# Bos taurus TIMM13 – Mitochondrial import inner membrane translocase subunit

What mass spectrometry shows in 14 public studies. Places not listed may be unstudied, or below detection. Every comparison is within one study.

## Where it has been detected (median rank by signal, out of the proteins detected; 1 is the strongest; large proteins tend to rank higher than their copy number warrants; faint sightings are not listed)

* 4-6 cell embryo | no. 390 of 1600 (1 study)
* embryo | no. 450 of 1700 (1 study)
* 8-12 cell embryo | no. 450 of 1600 (1 study)
* testis | no. 1100 of 4400 (1 study)
* blastocyst | no. 810 of 2200 (2 studies, 550 to 1100)
* granulosa cells | no. 1200 of 4100 (1 study)
* endometrial epithelial cells | no. 810 of 1700 (1 study)
* rumen epithelium | no. 1200 of 3000 (1 study)
* kidney | no. 1700 of 5200 (1 study)
* arcuate nucleus | no. 1800 of 4300 (1 study)
* cumulus cells | no. 1400 of 2100 (1 study)
* submandibular gland | no. 1800 of 3100 (1 study)

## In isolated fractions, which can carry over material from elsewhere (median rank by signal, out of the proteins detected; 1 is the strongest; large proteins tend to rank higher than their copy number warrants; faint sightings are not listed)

* heart, mitochondria | no. 700 of 3500 (1 study)
* oviduct, decellularized extracellular matrix | no. 610 of 2500 (1 study)
* ovarian cortex, decellularized extracellular matrix | no. 550 of 1900 (1 study)

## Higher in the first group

* corpus luteum of German Fleckvieh dairy cows; estrous cycle day 8-12 vs day 5-7: 1.6-fold (n=8)

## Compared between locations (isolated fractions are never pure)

* Bos taurus decellularized extracellular matrix; endometrium vs oviduct: 1.9-fold lower (n=10)